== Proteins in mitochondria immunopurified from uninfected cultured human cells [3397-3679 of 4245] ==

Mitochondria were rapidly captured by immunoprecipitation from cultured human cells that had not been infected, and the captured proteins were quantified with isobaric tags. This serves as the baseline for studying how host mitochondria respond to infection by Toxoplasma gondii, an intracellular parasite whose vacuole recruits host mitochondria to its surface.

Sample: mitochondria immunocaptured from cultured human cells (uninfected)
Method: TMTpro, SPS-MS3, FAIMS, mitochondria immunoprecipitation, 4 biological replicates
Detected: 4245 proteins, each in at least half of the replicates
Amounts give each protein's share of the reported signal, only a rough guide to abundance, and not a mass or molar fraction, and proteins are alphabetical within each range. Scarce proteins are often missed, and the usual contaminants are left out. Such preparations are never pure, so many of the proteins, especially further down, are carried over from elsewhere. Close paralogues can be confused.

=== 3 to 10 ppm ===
gene	accession
ABI2	Q9NYB9
ACTR8	Q9H981
ADAMTS1	Q9UHI8
ADCK1	Q86TW2
ADGRG1	Q9Y653
ANKRD11	Q6UB99
ANXA7	P20073
AP3D1	O14617
ATP23	Q9Y6H3
ATP6V1H	Q9UI12
B4GALT1	P15291
BBC3	Q9BXH1
BCL7B	Q9BQE9
BICD2	Q8TD16
BRD2	P25440
BTN2A1/BTN2A2	Q7KYR7
CC2D1A	Q6P1N0
CCDC71	Q8IV32
CCDC80	Q76M96
CCDC9	Q9Y3X0
CDC7	O00311
CDYL	Q9Y232
CEBPB	P17676
CHST14	Q8NCH0
CIZ1	Q9ULV3
CLNS1A	P54105
COG1	Q8WTW3
CPSF3	Q9UKF6
DHX34	Q14147
DLG3	Q92796
DNAJB4	Q9UDY4
DNAJB6/DNAJB8	O75190
DNAJC21	Q5F1R6
EEA1	Q15075
EEF1E1	O43324
EFR3A	Q14156
EIF2B2	P49770
EIF3K	Q9UBQ5
EML3	Q32P44
EPC1	Q9H2F5
EPHX1	P07099
EPN1	Q9Y6I3
ERGIC1	Q969X5
ERGIC3	Q9Y282
ERVK3-1	B3KNS4
FAM98A	Q8NCA5
FDFT1	P37268
FEM1B	Q9UK73
FKRP	Q9H9S5
FOXK1	P85037
FZD6	O60353
GAK	O14976
GPI	P06744
GTF3C2	Q8WUA4
GXYLT1	Q4G148
HMGB3	O15347
HS6ST2	Q96MM7
INO80C	Q6PI98
IPO7	O95373
ISG15	P05161
IWS1	Q96ST2
KATNA1	O75449
KCTD5	Q9NXV2
KDM6B	O15054
KDSR	Q06136
KIF1C	O43896
KLC2	Q9H0B6
KLF11	O14901
KRR1	Q13601
LENG1	Q96BZ8
LUC7L	Q9NQ29
LYN/HCK	P07948
MAST2	Q6P0Q8
MCM10	Q7L590
MCM4	P33991
MCM6	Q14566
MGA	Q8IWI9
MICOS13	Q5XKP0
MMGT1	Q8N4V1
MMS19	Q96T76
MSANTD3	Q96H12
MSL2	Q9HCI7
MTRES1	Q9P0P8
MVP	Q14764
MYO1B	O43795
NABP2	Q9BQ15
NAGPA	Q9UK23
NBPF3/NBPF10/NBPF20/…	Q9H094
NEURL4	Q96JN8
NPM3	O75607
NRG1	Q02297
OGT	O15294
OSGEP	Q9NPF4
P3H4	Q92791
PATL1	Q86TB9
PAXBP1	Q9Y5B6
PCOLCE	Q15113
PDK1	Q15118
PHF8	Q9UPP1
PIGS	Q96S52
PLEKHG3	A1L390
PML	P29590
PODXL2	Q9NZ53
POLB	P06746
PPIG	Q13427
PPIL3	Q9H2H8
PPP2CA	P67775
PPP2R5D	Q14738
PRKAR2B	P31323
PSMB5	P28074
PSMD1	Q99460
RAB23	Q9ULC3
RAB35	Q15286
RAB3D	O95716
RAB3GAP2	Q9H2M9
RAD23B	P54727
RBM15B	Q8NDT2
RBM4B	Q9BQ04
RBMXL1	Q96E39
REEP3	Q6NUK4
RELL1	Q8IUW5
RETSAT	Q6NUM9
RNF126	Q9BV68
RPE	Q96AT9
RPL18A	Q02543
SAP30	O75446
SART3	Q15020
SCAMP3	O14828
SDC4	P31431
SEC13	A8MXL6
SF3B6	Q9Y3B4
SHB	Q15464
SHROOM3	Q8TF72
SINHCAF	Q9NP50
SLC2A1	P11166
SNAPC1	Q16533
SNX12	Q9UMY4
SNX14	Q9Y5W7
SPC25	Q9HBM1
SPTLC2	O15270
SURF4	O15260
SYAP1	Q96A49
TANC1	Q9C0D5
TENT2	Q6PIY7
TERF1	P54274
TFAP4	Q01664
TLL1	O43897
TMEM131L	A2VDJ0
TMEM205	Q6UW68
TRMT2B	Q96GJ1
TTK	P33981
TUBE1	Q9UJT0
TYMP	P19971
U2AF2	P26368
UBQLN1	Q9UMX0
UNC45A	Q9H3U1
VCF1	Q969W3
VPS37C	A5D8V6
WDR77	Q9BQA1
WWTR1	Q9GZV5
ZFPL1	O95159
ZNF205	O95201
ZNF622	Q969S3
ZNF668	Q96K58
ZNF670	Q9BS34
ZNF830	Q96NB3
ZSCAN5A/ZSCAN5DP	Q9BUG6
ZYX	Q15942

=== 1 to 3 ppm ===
symbol	accession
AFAP1	Q8N556
AHSA1	O95433
AKAP13	Q12802
AMER1	Q5JTC6
ARHGEF16	Q5VV41
ARL3	P36405
ASNS	P08243
ATAD2	Q6PL18
ATP6V1C1	P21283
BATF3	Q9NR55
C3orf33	Q6P1S2
CCDC14	Q49A88
CENPQ	Q7L2Z9
CEP89	Q96ST8
CGA	P01215
CHD1L	Q86WJ1
CIAO2A	Q9H5X1
CRKL	P46109
CTBP1	Q13363
CTNNBL1	Q8WYA6
DHRS1	Q96LJ7
ECEL1	O95672
EDIL3	O43854
ENSA	O43768
ERC1	Q8IUD2
FAM8A1	Q9UBU6
FARSB	Q9NSD9
GAL	P22466
GALNT1	Q10472
GNL1	P36915
GRAMD1A	Q96CP6
HACD3	Q9P035
HAUS3	Q68CZ6
HAUS4	Q9H6D7
HEXA	P06865
HRAS	P01112
HSPG2	P98160
IPO5	O00410
ITM2B	Q9Y287
JPT1	Q9UK76
KAT7	O95251
KIF26A	Q9ULI4
L3MBTL2	Q969R5
LIMS1	P48059
LIN54	Q6MZP7
LSM14A	Q8ND56
LSR	Q86X29
MBTPS1	Q14703
MCC	P23508
MCRIP2	Q9BUT9
MLX	Q9UH92
MSANTD7	A0A1W2PQ72
MSH3	P20585
MSLN	Q13421
MTHFD2L	Q9H903
NBN	O60934
NCAPD3	P42695
NFKB2	Q00653
NSFL1C	Q9UNZ2
NUDCD3	Q8IVD9
NUDT2	P50583
OTUD4	Q01804
PAFAH1B3	Q15102
PAPSS2	O95340
PFN2	C9J0J7
PIH1D1	Q9NWS0
PIP5K1A	Q99755
PMVK	Q15126
POLR3B	Q9NW08
PPIH	O43447
PPP1R13L	Q8WUF5
PSMD2	Q13200
PTPRK	Q15262
RBM45	Q8IUH3
RHOB	P62745
RNASEH2C	Q8TDP1
RTL8A	Q9BWD3
RUSF1	Q96GQ5
SEC23B	Q15437
SEL1L	Q9UBV2
SEMA3C	Q99985
SLC12A4	Q9UP95
SLC20A1	Q8WUM9
SMARCD3	Q6STE5
SMTN	P53814
SMYD1	Q8NB12
SNAP47	Q5SQN1
STRN4	Q9NRL3
SWAP70	Q9UH65
TAF7	Q15545
TGOLN2	O43493
TIAL1	Q01085
TMEM106B	Q9NUM4
TMEM201	Q5SNT2
TOM1	O60784
TP53RK	Q96S44
TPP1	O14773
TPT1	P13693
TRAF2	Q12933
TRIM33	Q9UPN9
TRIM44	Q96DX7
TRMT2A	Q8IZ69
TUBB3	Q13509
UBL5	Q9BZL1
UGGT2	Q9NYU1
VPS4A	Q9UN37
ZC3H13	Q5T200
ZFP62	Q8NB50
ZNF275	Q9NSD4
ZNF35	P13682
ZNF469	Q96JG9
ZNF592	Q92610
ZNF629	Q9UEG4
ZNF746/ZNF212	Q6NUN9
ZRANB2	O95218